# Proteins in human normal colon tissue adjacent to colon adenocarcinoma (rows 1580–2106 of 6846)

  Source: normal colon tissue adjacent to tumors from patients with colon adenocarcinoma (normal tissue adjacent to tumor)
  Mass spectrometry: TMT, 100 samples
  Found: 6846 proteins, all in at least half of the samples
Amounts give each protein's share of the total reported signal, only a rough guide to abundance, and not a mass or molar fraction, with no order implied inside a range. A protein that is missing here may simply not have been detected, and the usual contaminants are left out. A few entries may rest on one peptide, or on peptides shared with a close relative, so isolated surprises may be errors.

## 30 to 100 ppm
gene_name	protein
AAMDC	Mth938 domain-containing protein
AASDHPPT	L-aminoadipate-semialdehyde dehydrogenase-phosphopantetheinyl transferase
ABCD3	ATP-binding cassette sub-family D member 3
ABI1	Abl interactor 1
ABI3	ABI gene family member 3
ABI3BP	Target of Nesh-SH3
ACAD9	Complex I assembly factor ACAD9, mitochondrial
ACADSB	Short/branched chain specific acyl-CoA dehydrogenase, mitochondrial
ACAT2	Acetyl-CoA acetyltransferase, cytosolic
ACOT7	Cytosolic acyl coenzyme A thioester hydrolase
ACOX1	Peroxisomal acyl-coenzyme A oxidase 1
ACSF2	Medium-chain acyl-CoA ligase ACSF2, mitochondrial
ACSL3	Fatty acid CoA ligase Acsl3
ACSS1	Acetyl-coenzyme A synthetase 2-like, mitochondrial
ACTA1	Actin, alpha skeletal muscle
ACTBL2	Beta-actin-like protein 2
ACTG2	Actin, gamma-enteric smooth muscle
ADIRF	Adipogenesis regulatory factor
ADSL	Adenylosuccinate lyase
AEBP1	Adipocyte enhancer-binding protein 1
AFDN	Afadin
AFM	Afamin
AFTPH	Aftiphilin
AGK	Acylglycerol kinase, mitochondrial
AGRN	Agrin
AHCYL1	S-adenosylhomocysteine hydrolase-like protein 1
AHCYL2	Adenosylhomocysteinase 3
AIP	AH receptor-interacting protein
AKR1B10	Aldo-keto reductase family 1 member B10
ALDH16A1	Aldehyde dehydrogenase family 16 member A1
ALDH4A1	Delta-1-pyrroline-5-carboxylate dehydrogenase, mitochondrial
ANG	Angiogenin
ANK3	Ankyrin-3
ANO10	Anoctamin-10
ANPEP	Aminopeptidase N
AP3B1	AP-3 complex subunit beta-1
AP3D1	AP-3 complex subunit delta-1
APOL1	Apolipoprotein L1
ARFGAP2	ADP-ribosylation factor GTPase-activating protein 2
ARHGEF7	Rho guanine nucleotide exchange factor 7
ARL8B	ADP-ribosylation factor-like protein 8B
ARMC5	Armadillo repeat-containing protein 5
ARPC1A	Actin-related protein 2/3 complex subunit 1A
ARRB1	Beta-arrestin-1
ATAD3A	ATPase family AAA domain-containing protein 3A
ATF1	Cyclic AMP-dependent transcription factor ATF-1
ATP2A3	Sarcoplasmic/endoplasmic reticulum calcium ATPase 3
ATP5MJ	ATP synthase F(0) complex subunit j, mitochondrial
ATP6V1G1	V-type proton ATPase subunit G 1
ATXN2L	Ataxin-2-like protein
AUP1	Lipid droplet-regulating VLDL assembly factor AUP1
AVEN	Cell death regulator Aven
BABAM1	BRISC and BRCA1-A complex member 1
BAX	Apoptosis regulator BAX
BCAT2	Branched-chain-amino-acid aminotransferase, mitochondrial
BDH2	Dehydrogenase/reductase SDR family member 6
BIN1	Myc box-dependent-interacting protein 1
BST2	Bone marrow stromal antigen 2
BZW2	eIF5-mimic protein 1
C1QA	Complement C1q subcomponent subunit A
C1S	Complement C1s subcomponent
C6	Complement component C6
C8A	Complement component C8 alpha chain
CA12	Carbonic anhydrase 12
CACNA2D1	Voltage-dependent calcium channel subunit alpha-2/delta-1
CAD	Multifunctional protein CAD
CAMP	Cathelicidin antimicrobial peptide
CARM1	Histone-arginine methyltransferase CARM1
CASK	Peripheral plasma membrane protein CASK
CASP1	Caspase-1
CBX5	Chromobox protein homolog 5
CCDC47	PAT complex subunit CCDC47
CCS	Copper chaperone for superoxide dismutase
CD14	Monocyte differentiation antigen CD14
CD47	Leukocyte surface antigen CD47
CD5L	CD5 antigen-like
CD63	CD63 antigen
CD74	HLA class II histocompatibility antigen gamma chain
CDC5L	Cell division cycle 5-like protein
CDIPT	CDP-diacylglycerol--inositol 3-phosphatidyltransferase
CDK5RAP3	CDK5 regulatory subunit-associated protein 3
CGN	Cingulin
CHID1	Chitinase domain-containing protein 1
CHMP5	Charged multivesicular body protein 5
CIRBP	Cold-inducible RNA-binding protein
CLPP	ATP-dependent Clp protease proteolytic subunit, mitochondrial
COASY	Bifunctional coenzyme A synthase
COL11A1	Collagen alpha-1(XI) chain
COL16A1	Collagen alpha-1(XVI) chain
COL22A1	Collagen alpha-1(XXII) chain
COL8A1	Collagen alpha-1(VIII) chain
COLGALT1	Procollagen galactosyltransferase 1
COPS2	COP9 signalosome complex subunit 2
COPS5	COP9 signalosome complex subunit 5
COPS6	COP9 signalosome complex subunit 6
COX6A1	Cytochrome c oxidase subunit 6A1, mitochondrial
COX7A2L	Cytochrome c oxidase subunit 7A2-like, mitochondrial
CPSF1	Cleavage and polyadenylation specificity factor subunit 1
CPVL	Probable serine carboxypeptidase CPVL
CRAT	Carnitine O-acetyltransferase
CRBN	Protein cereblon
CRK	Adapter molecule crk
CSK	Tyrosine-protein kinase CSK
CUL1	Cullin-1
CYB5R1	NADH-cytochrome b5 reductase 1
CZIB	CXXC motif containing zinc binding protein
DAD1	Dolichyl-diphosphooligosaccharide--protein glycosyltransferase subunit DAD1
DARS2	Aspartate--tRNA ligase, mitochondrial
DBT	Lipoamide acyltransferase component of branched-chain alpha-keto acid dehydrogenase complex, mitochondrial
DCPS	m7GpppX diphosphatase
DCTN3	Dynactin subunit 3
DCTPP1	dCTP pyrophosphatase 1
DCXR	L-xylulose reductase
DDX21	Nucleolar RNA helicase 2
DDX6	Probable ATP-dependent RNA helicase DDX6
DENR	Density-regulated protein
DGLUCY	D-glutamate cyclase, mitochondrial
DHRS11	Dehydrogenase/reductase SDR family member 11
DIAPH1	Protein diaphanous homolog 1
DKC1	H/ACA ribonucleoprotein complex subunit DKC1
DNAJC11	DnaJ homolog subfamily C member 11
DNAJC19	Mitochondrial import inner membrane translocase subunit TIM14
DNAJC3	DnaJ homolog subfamily C member 3
DNAJC5	DnaJ homolog subfamily C member 5
DNMBP	Dynamin-binding protein
DPM1	Dolichol-phosphate mannosyltransferase subunit 1
DRG1	Developmentally-regulated GTP-binding protein 1
DTYMK	Thymidylate kinase
DUT	Deoxyuridine 5'-triphosphate nucleotidohydrolase, mitochondrial
ECI2	Enoyl-CoA delta isomerase 2
ECPAS	Proteasome adapter and scaffold protein ECM29
EHBP1L1	EH domain-binding protein 1-like protein 1
EIF2AK2	Interferon-induced, double-stranded RNA-activated protein kinase
EIF3J	Eukaryotic translation initiation factor 3 subunit J
EIF5B	Eukaryotic translation initiation factor 5B
EIF6	Eukaryotic translation initiation factor 6
EMC8	ER membrane protein complex subunit 8
ENOPH1	Enolase-phosphatase E1
ENSA	Alpha-endosulfine
ENSG00000123243	
ENSG00000257923	
ENTPD1	Ectonucleoside triphosphate diphosphohydrolase 1
EPB41	Protein 4.1
EPB41L1	Band 4.1-like protein 1
ERLIN1	Erlin-1
ERO1A	ERO1-like protein alpha
EXOC4	Exocyst complex component 4
F11R	Junctional adhesion molecule A
F12	Coagulation factor XII
FABP2	Fatty acid-binding protein, intestinal
FAM114A1	Protein NOXP20
FAM136A	Protein FAM136A
FAM3C	Protein FAM3C
FAM91A1	Protein FAM91A1
FAM98B	Protein FAM98B
FAT1	Protocadherin Fat 1
FBP1	Fructose-1,6-bisphosphatase 1
FCGRT	IgG receptor FcRn large subunit p51
FECH	Ferrochelatase, mitochondrial
FEN1	Flap endonuclease 1
FERMT3	Fermitin family homolog 3
FGL2	Fibroleukin
FKBP11	Peptidyl-prolyl cis-trans isomerase FKBP11
FLOT1	Flotillin-1
FMOD	Fibromodulin
FN3K	Fructosamine-3-kinase
FOLR2	Folate receptor beta
FRYL	Protein furry homolog-like
FUBP3	Far upstream element-binding protein 3
G3BP2	Ras GTPase-activating protein-binding protein 2
GALE	UDP-glucose 4-epimerase
GALK1	Galactokinase
GALM	Galactose mutarotase
GALNT7	N-acetylgalactosaminyltransferase 7
GAR1	H/ACA ribonucleoprotein complex subunit 1
GBP2	Guanylate-binding protein 2
GCA	Grancalcin
GCLC	Glutamate--cysteine ligase catalytic subunit
GFUS	GDP-L-fucose synthase
GGA1	ADP-ribosylation factor-binding protein GGA1
GIMAP4	GTPase IMAP family member 4
GLS	Glutaminase kidney isoform, mitochondrial
GMFB	Glia maturation factor beta
GMPPB	Mannose-1-phosphate guanylyltransferase catalytic subunit beta
GMPR2	GMP reductase 2
GMPS	GMP synthase [glutamine-hydrolyzing]
GNA11	Guanine nucleotide-binding protein subunit alpha-11
GNAI3	Guanine nucleotide-binding protein G(i) subunit alpha-3
GNAQ	Guanine nucleotide-binding protein G(q) subunit alpha
GOLGB1	Golgin subfamily B member 1
GOLIM4	Golgi integral membrane protein 4
GOLPH3	Golgi phosphoprotein 3
GPD1	Glycerol-3-phosphate dehydrogenase [NAD(+)], cytoplasmic
GPX2	Glutathione peroxidase 2
HACD3	Very-long-chain (3R)-3-hydroxyacyl-CoA dehydratase 3
HCFC1	Host cell factor 1
HDAC1	Histone deacetylase 1
HDHD3	Haloacid dehalogenase-like hydrolase domain-containing protein 3
HDHD5	Haloacid dehalogenase-like hydrolase domain-containing 5
HGS	Hepatocyte growth factor-regulated tyrosine kinase substrate
HK2	Hexokinase-2
HM13	Signal peptide peptidase
HMGB3	High mobility group protein B3
HMOX2	Heme oxygenase 2
HPRT1	Hypoxanthine-guanine phosphoribosyltransferase
HYI	Putative hydroxypyruvate isomerase
IDE	Insulin-degrading enzyme
IDH3G	Isocitrate dehydrogenase [NAD] subunit gamma, mitochondrial
IFI16	Gamma-interferon-inducible protein 16
IGF2R	Cation-independent mannose-6-phosphate receptor
IGHV4-28	Immunoglobulin heavy variable 4-28
IGHV5-10-1	Immunoglobulin heavy variable 5-10-1
IL18	Interleukin-18
INF2	Inverted formin-2
IPO7	Importin-7
IRGQ	Immunity-related GTPase family Q protein
ISG15	Ubiquitin-like protein ISG15
ISOC1	Isochorismatase domain-containing protein 1
ISOC2	Isochorismatase domain-containing protein 2
ITPR3	Inositol 1,4,5-trisphosphate-gated calcium channel ITPR3
JAGN1	Protein jagunal homolog 1
KLKB1	Plasma kallikrein
KPNA4	Importin subunit alpha-3
L1CAM	Neural cell adhesion molecule L1
LAMA2	Laminin subunit alpha-2
LARS1	Leucine--tRNA ligase, cytoplasmic
LCN2	Neutrophil gelatinase-associated lipocalin
LEMD2	LEM domain-containing protein 2
LGALS2	Galectin-2
LGMN	Legumain
LHPP	Phospholysine phosphohistidine inorganic pyrophosphate phosphatase
LLGL1	Lethal(2) giant larvae protein homolog 1
LLGL2	LLGL scribble cell polarity complex component 2
LRBA	Lipopolysaccharide-responsive and beige-like anchor protein
LRPAP1	Alpha-2-macroglobulin receptor-associated protein
LRRC40	Leucine-rich repeat-containing protein 40
LSM2	U6 snRNA-associated Sm-like protein LSm2
LSM4	U6 snRNA-associated Sm-like protein LSm4
LSM5	U6 snRNA-associated Sm-like protein LSm5
LTBP4	Latent-transforming growth factor beta-binding protein 4
LUC7L3	Luc7-like protein 3
LXN	Latexin
LYPLA1	Acyl-protein thioesterase 1
MACF1	Microtubule-actin cross-linking factor 1, isoforms 1/2/3/4/5
MAP1A	Microtubule-associated protein 1A
MAP7	Ensconsin
MAPRE2	Microtubule-associated protein RP/EB family member 2
MAT2B	Methionine adenosyltransferase 2 subunit beta
MAVS	Mitochondrial antiviral-signaling protein
MBNL1	Muscleblind-like protein 1
MCM4	DNA replication licensing factor MCM4
MCM7	DNA replication licensing factor MCM7
MCTS1	Malignant T-cell-amplified sequence 1
MCU	Calcium uniporter protein, mitochondrial
ME1	NADP-dependent malic enzyme
METAP2	Methionine aminopeptidase 2
MGST2	Microsomal glutathione S-transferase 2
MIA3	Transport and Golgi organization protein 1 homolog
MPC2	Mitochondrial pyruvate carrier 2
MRPL11	Large ribosomal subunit protein uL11m
MRPL3	Large ribosomal subunit protein uL3m
MRPL38	Large ribosomal subunit protein mL38
MRPL50	Large ribosomal subunit protein mL50
MRPS26	Small ribosomal subunit protein mS26
MRPS35	Small ribosomal subunit protein mS35
MRPS5	Small ribosomal subunit protein uS5m
MTA2	Metastasis-associated protein MTA2
MTAP	S-methyl-5'-thioadenosine phosphorylase
MTF2	Metal-response element-binding transcription factor 2
MUC13	Mucin-13
MYO1B	Unconventional myosin-Ib
NAA15	N-alpha-acetyltransferase 15, NatA auxiliary subunit
NAE1	NEDD8-activating enzyme E1 regulatory subunit
NAPRT	Nicotinate phosphoribosyltransferase
NAXD	ATP-dependent (S)-NAD(P)H-hydrate dehydratase
NBAS	NBAS subunit of NRZ tethering complex
NDUFA10	NADH dehydrogenase [ubiquinone] 1 alpha subcomplex subunit 10, mitochondrial
NDUFA9	NADH dehydrogenase [ubiquinone] 1 alpha subcomplex subunit 9, mitochondrial
NDUFB3	NADH dehydrogenase [ubiquinone] 1 beta subcomplex subunit 3
NDUFB5	NADH dehydrogenase [ubiquinone] 1 beta subcomplex subunit 5, mitochondrial
NDUFB6	NADH dehydrogenase [ubiquinone] 1 beta subcomplex subunit 6
NDUFS4	NADH dehydrogenase [ubiquinone] iron-sulfur protein 4, mitochondrial
NDUFV3	NADH dehydrogenase [ubiquinone] flavoprotein 3, mitochondrial
NEK9	Serine/threonine-protein kinase Nek9
NES	Nestin
NHLRC2	NHL repeat-containing protein 2
NIF3L1	NIF3-like protein 1
NIT1	Deaminated glutathione amidase
NIT2	Omega-amidase NIT2
NME3	Nucleoside diphosphate kinase 3
NMT1	Glycylpeptide N-tetradecanoyltransferase 1
NPLOC4	Nuclear protein localization protein 4 homolog
NT5C	5'(3')-deoxyribonucleotidase, cytosolic type
NT5E	5'-nucleotidase
NUCB1	Nucleobindin-1
NUCB2	Nucleobindin-2
NUP155	Nuclear pore complex protein Nup155
OAT	Ornithine aminotransferase, mitochondrial
OLFML1	Olfactomedin-like protein 1
OLFML3	Olfactomedin-like protein 3
OSTC	Oligosaccharyltransferase complex subunit OSTC
OXSR1	Serine/threonine-protein kinase OSR1
PAK2	Serine/threonine-protein kinase PAK 2
PAXX	Protein PAXX
PCBD1	Pterin-4-alpha-carbinolamine dehydratase
PCNP	PEST proteolytic signal-containing nuclear protein
PCOLCE	Procollagen C-endopeptidase enhancer 1
PCYT1A	Choline-phosphate cytidylyltransferase A
PDE3A	cGMP-inhibited 3',5'-cyclic phosphodiesterase 3A
PDHX	Pyruvate dehydrogenase protein X component, mitochondrial
PDIA5	Protein disulfide-isomerase A5
PECAM1	Platelet endothelial cell adhesion molecule
PFDN1	Prefoldin subunit 1
PFDN2	Prefoldin subunit 2
PFDN5	Prefoldin subunit 5
PFDN6	Prefoldin subunit 6
PFN2	Profilin-2
PHF5A	PHD finger-like domain-containing protein 5A
PITPNA	Phosphatidylinositol transfer protein alpha isoform
PITRM1	Presequence protease, mitochondrial
PLBD1	Phospholipase B-like 1
PLCB3	1-phosphatidylinositol 4,5-bisphosphate phosphodiesterase beta-3
PLPBP	Pyridoxal phosphate homeostasis protein
PMPCA	Mitochondrial-processing peptidase subunit alpha
PNN	Pinin
PNPT1	Polyribonucleotide nucleotidyltransferase 1, mitochondrial
PPID	Peptidyl-prolyl cis-trans isomerase D
PPIL1	Peptidyl-prolyl cis-trans isomerase-like 1
PPM1G	Protein phosphatase 1G
PPP1R12C	Protein phosphatase 1 regulatory subunit 12C
PPP3CA	Protein phosphatase 3 catalytic subunit alpha
PRKACA	cAMP-dependent protein kinase catalytic subunit alpha
PRKAG1	5'-AMP-activated protein kinase subunit gamma-1
PRMT1	Protein arginine N-methyltransferase 1
PRMT5	Protein arginine N-methyltransferase 5
PRNP	Major prion protein
PRPF4	U4/U6 small nuclear ribonucleoprotein Prp4
PRPF6	Pre-mRNA-processing factor 6
PRPS2	Ribose-phosphate pyrophosphokinase 2
PRXL2A	Peroxiredoxin-like 2A
PSMB5	Proteasome subunit beta type-5
PSMD7	26S proteasome non-ATPase regulatory subunit 7
PSMD8	26S proteasome non-ATPase regulatory subunit 8
PSMD9	26S proteasome non-ATPase regulatory subunit 9
PSME3	Proteasome activator complex subunit 3
PSMF1	Proteasome inhibitor PI31 subunit
PTBP3	Polypyrimidine tract-binding protein 3
PTGES2	Prostaglandin E synthase 2
PTGIS	Prostacyclin synthase
PTPN1	Tyrosine-protein phosphatase non-receptor type 1
PTPN11	Tyrosine-protein phosphatase non-receptor type 11
PXN	Paxillin
QDPR	Dihydropteridine reductase
QNG1	Queuosine 5'-phosphate N-glycosylase/hydrolase
QSOX1	Sulfhydryl oxidase 1
RAB11B	Ras-related protein Rab-11B
RAB11FIP1	Rab11 family-interacting protein 1
RAB21	Ras-related protein Rab-21
RAB23	Ras-related protein Rab-23
RAB25	Ras-related protein Rab-25
RAB29	Ras-related protein Rab-7L1
RAB35	Ras-related protein Rab-35
RAB5A	Ras-related protein Rab-5A
RAB6A	Ras-related protein Rab-6A
RAB8A	Ras-related protein Rab-8A
RAD23A	UV excision repair protein RAD23 homolog A
RAE1	mRNA export factor RAE1
RAI14	Ankycorbin
RALB	Ras-related protein Ral-B
RBBP7	Histone-binding protein RBBP7
RECQL	ATP-dependent DNA helicase Q1
REG4	Regenerating islet-derived protein 4
RELA	Transcription factor p65
RER1	Protein RER1
RETSAT	All-trans-retinol 13,14-reductase
RFC1	Replication factor C subunit 1
RIF1	Telomere-associated protein RIF1
ROCK2	Rho-associated protein kinase 2
RPA1	Replication protein A 70 kDa DNA-binding subunit
RPL22	Large ribosomal subunit protein eL22
RPL36AL	Ribosomal protein eL42-like
RPL39	Large ribosomal subunit protein eL39
RPRD1B	Regulation of nuclear pre-mRNA domain-containing protein 1B
RPS6KA1	Ribosomal protein S6 kinase alpha-1
RPS6KA3	Ribosomal protein S6 kinase alpha-3
SAE1	SUMO-activating enzyme subunit 1
SAR1B	Small COPII coat GTPase SAR1B
SCIN	Scinderin
SCO1	Protein SCO1 homolog, mitochondrial
SDCBP	Syntenin-1
SEC11A	Signal peptidase complex catalytic subunit SEC11A
SEC11C	Signal peptidase complex catalytic subunit SEC11C
SEC23B	Protein transport protein Sec23B
SEC23IP	SEC23-interacting protein
SEC24C	Protein transport protein Sec24C
SEC24D	Protein transport protein Sec24D
SEC62	Translocation protein SEC62
SELENOF	Selenoprotein F
SEPTIN6	Septin-6
SEPTIN8	Septin-8
SERF2	Small EDRK-rich factor 2
SERPINA6	Corticosteroid-binding globulin
SERPINB9	Serpin B9
SF3A3	Splicing factor 3A subunit 3
SFXN3	Sideroflexin-3
SGCD	Delta-sarcoglycan
SGPL1	Sphingosine-1-phosphate lyase 1
SH3GL1	Endophilin-A2
SH3GLB2	Endophilin-B2
SH3KBP1	SH3 domain-containing kinase-binding protein 1
SHMT1	Serine hydroxymethyltransferase, cytosolic
SLC25A13	Electrogenic aspartate/glutamate antiporter SLC25A13, mitochondrial
SLC2A1	Solute carrier family 2, facilitated glucose transporter member 1
SLC39A11	Zinc transporter ZIP11
SLC3A2	Amino acid transporter heavy chain SLC3A2
SLK	STE20-like serine/threonine-protein kinase
SMAD4	Mothers against decapentaplegic homolog 4
SMARCA5	SWI/SNF-related matrix-associated actin-dependent regulator of chromatin subfamily A member 5
SMARCC2	SWI/SNF complex subunit SMARCC2
SMC1A	Structural maintenance of chromosomes protein 1A
SNAP23	Synaptosomal-associated protein 23
SNCA	Alpha-synuclein
SNCG	Gamma-synuclein
SNRNP40	U5 small nuclear ribonucleoprotein 40 kDa protein
SNRPA1	U2 small nuclear ribonucleoprotein A'
SNRPB2	U2 small nuclear ribonucleoprotein B''
SNRPC	U1 small nuclear ribonucleoprotein C
SNTB2	Beta-2-syntrophin
SNX27	Sorting nexin-27
SNX5	Sorting nexin-5
SNX9	Sorting nexin-9
SORBS3	Vinexin
SPCS1	Signal peptidase complex subunit 1
SPON1	Spondin-1
SRPRB	Signal recognition particle receptor subunit beta
SRRM1	Serine/arginine repetitive matrix protein 1
SRRM2	Serine/arginine repetitive matrix protein 2
SRSF5	Serine/arginine-rich splicing factor 5
SRSF9	Serine/arginine-rich splicing factor 9
SSH1	Protein phosphatase Slingshot homolog 1
SSR3	Translocon-associated protein subunit gamma
SSRP1	FACT complex subunit SSRP1
ST14	Suppressor of tumorigenicity 14 protein
ST6GALNAC1	Alpha-N-acetylgalactosaminide alpha-2,6-sialyltransferase 1
STAT6	Signal transducer and activator of transcription 6
STK39	STE20/SPS1-related proline-alanine-rich protein kinase
STXBP3	Syntaxin-binding protein 3
SUOX	Sulfite oxidase, mitochondrial
SYAP1	Synapse-associated protein 1
TBL1XR1	F-box-like/WD repeat-containing protein TBL1XR1
TBRG4	FAST kinase domain-containing protein 4
TCOF1	Treacle protein
TFRC	Transferrin receptor protein 1
TGOLN2	Trans-Golgi network integral membrane protein 2
THOC6	THO complex subunit 6
THUMPD1	THUMP domain-containing protein 1
THYN1	Thymocyte nuclear protein 1
TIMM13	Mitochondrial import inner membrane translocase subunit Tim13
TIMM44	Mitochondrial import inner membrane translocase subunit TIM44
TIMM50	Mitochondrial import inner membrane translocase subunit TIM50
TIMM9	Mitochondrial import inner membrane translocase subunit Tim9
TIPRL	TIP41-like protein
TKFC	Triokinase/FMN cyclase
TLN2	Talin-2
TM9SF4	Transmembrane 9 superfamily member 4
TMED4	Transmembrane emp24 domain-containing protein 4
TMED5	Transmembrane emp24 domain-containing protein 5
TMEM205	Transmembrane protein 205
TMOD3	Tropomodulin-3
TMX1	Thioredoxin-related transmembrane protein 1
TNFAIP2	Tumor necrosis factor alpha-induced protein 2
TNKS1BP1	182 kDa tankyrase-1-binding protein
TNPO1	Transportin-1
TOMM20	Mitochondrial import receptor subunit TOM20 homolog
TOMM22	Mitochondrial import receptor subunit TOM22 homolog
TOMM40	Mitochondrial import receptor subunit TOM40 homolog
TPMT	Thiopurine S-methyltransferase
TRAPPC9	Trafficking protein particle complex subunit 9
TRIR	Telomerase RNA component interacting RNase
TRNT1	CCA tRNA nucleotidyltransferase 1, mitochondrial
TTC38	Tetratricopeptide repeat protein 38
TTLL12	Tubulin--tyrosine ligase-like protein 12
TUBA1C	Tubulin alpha-1C chain
TWF2	Twinfilin-2
TXNDC12	Thioredoxin domain-containing protein 12
TXNRD1	Thioredoxin reductase 1, cytoplasmic
U2SURP	U2 snRNP-associated SURP motif-containing protein
UBA2	SUMO-activating enzyme subunit 2
UBA3	NEDD8-activating enzyme E1 catalytic subunit
UBAP2L	Ubiquitin-associated protein 2-like
UBE2K	Ubiquitin-conjugating enzyme E2 K
UBE2V1	Ubiquitin-conjugating enzyme E2 variant 1
UBE2Z	Ubiquitin-conjugating enzyme E2 Z
UBFD1	Ubiquitin domain-containing protein UBFD1
UBL5	Ubiquitin-like protein 5
UBR4	E3 ubiquitin-protein ligase UBR4
UBTF	Nucleolar transcription factor 1
UBXN1	UBX domain-containing protein 1
UCHL3	Ubiquitin carboxyl-terminal hydrolase isozyme L3
UFD1	Ubiquitin recognition factor in ER-associated degradation protein 1
UGCG	Ceramide glucosyltransferase
UGT2A3	UDP-glucuronosyltransferase 2A3
UMPS	Uridine 5'-monophosphate synthase
UNC45A	Protein unc-45 homolog A
USP7	Ubiquitin carboxyl-terminal hydrolase 7
UTRN	Utrophin
VAC14	Protein VAC14 homolog
VAMP8	Vesicle-associated membrane protein 8
VAT1L	Synaptic vesicle membrane protein VAT-1 homolog-like
VILL	Villin-like protein
VPS13C	Intermembrane lipid transfer protein VPS13C
VPS25	Vacuolar protein-sorting-associated protein 25
VPS26A	Vacuolar protein sorting-associated protein 26A
VTA1	Vacuolar protein sorting-associated protein VTA1 homolog
VWA5A	von Willebrand factor A domain-containing protein 5A
WASF2	Actin-binding protein WASF2
WFS1	Wolframin
WNK1	Serine/threonine-protein kinase WNK1
XRN2	5'-3' exoribonuclease 2
YARS2	Tyrosine--tRNA ligase, mitochondrial
YBX3	Y-box-binding protein 3
YKT6	Synaptobrevin homolog YKT6
ZC3HAV1	Zinc finger CCCH-type antiviral protein 1
ZMPSTE24	CAAX prenyl protease 1 homolog
ZNF207	BUB3-interacting and GLEBS motif-containing protein ZNF207
ZRANB2	Zinc finger Ran-binding domain-containing protein 2
ZSWIM8	Zinc finger SWIM domain-containing protein 8